Title: PP_3289 (Acetyltransferase, GNAT family) in Pseudomonas putida

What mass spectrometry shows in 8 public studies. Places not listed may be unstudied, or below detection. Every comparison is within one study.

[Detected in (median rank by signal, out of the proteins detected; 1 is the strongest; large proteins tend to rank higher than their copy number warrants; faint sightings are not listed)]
  cultured cells | no. 1200 of 2100 (6 studies, 680 to 1500)

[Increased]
  fleQ deletion vs parent strain [engineered Pseudomonas putida KT2440 strain 2162 cells]: 3.5-fold (n=4)
  gacA deletion vs parent strain [engineered Pseudomonas putida KT2440 strain 2162 cells]: 8.5-fold (n=4)
  glucose with acetate vs glucose alone [Pseudomonas putida KT2440 wild-type strain cultures]: 3.6-fold (n=3)
  evolved strain LSM1 vs parental strain JE3692, both in high sugar mixture medium [cells of engineered Pseudomonas putida KT2440 strains]: 2.7-fold (n=4)
  24 h vs 8 h in deepwell plates [Pseudomonas putida KT2440 engineered strain 2595]: 2.3-fold (n=3)
  48 h vs 8 h in deepwell plates [Pseudomonas putida KT2440 engineered strain 2595]: 2.2-fold (n=3)
  24 h vs 8 h in tubes [Pseudomonas putida KT2440 engineered strain 2595]: 5.2-fold (n=3)
  48 h vs 8 h in tubes [Pseudomonas putida KT2440 engineered strain 2595]: 7.8-fold (n=3)

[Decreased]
  isoprenol vs no isoprenol [Pseudomonas putida KT2440 strain HGL0496 cultured in M9 glucose medium]: quantified only in 0496 no isoprenol (n=3)
  isoprenol vs no isoprenol [Pseudomonas putida KT2440 strain HGL0500 cultured in M9 glucose medium]: quantified only in 0500 no isoprenol (n=3)
  isoprenol vs no isoprenol [Pseudomonas putida KT2440 strain HGL0640 cultured in M9 glucose medium]: quantified only in 0640 no isoprenol (n=3)